**UFC1 Ubiquitin-fold modifier-conjugating enzyme 1, Gallus gallus [A0A3Q2TVX8]**

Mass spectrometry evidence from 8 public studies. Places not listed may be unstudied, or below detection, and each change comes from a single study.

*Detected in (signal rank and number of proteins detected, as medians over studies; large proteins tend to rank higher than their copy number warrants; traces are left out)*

- breast muscle | rank 100 of 1300 (1 study)
- liver | rank 1300 of 5300 (1 study)
- chondrogenic micromass culture | rank 1700 of 5900 (1 study)
- brain | rank 1900 of 6300 (1 study)
- DT40 cells | rank 2200 of 5100 (2 studies)
- bursa of Fabricius (Gallus gallus with Reticuloendotheliosis virus) | rank 3800 of 5600 (1 study)

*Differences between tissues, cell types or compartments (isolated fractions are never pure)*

- migrasomes (collagen) vs cell body [Gallus gallus embryo cells]: 1.9-fold lower (n=3)
- migrasomes (trypsin) vs cell body [Gallus gallus embryo cells]: 1.9-fold lower (n=2)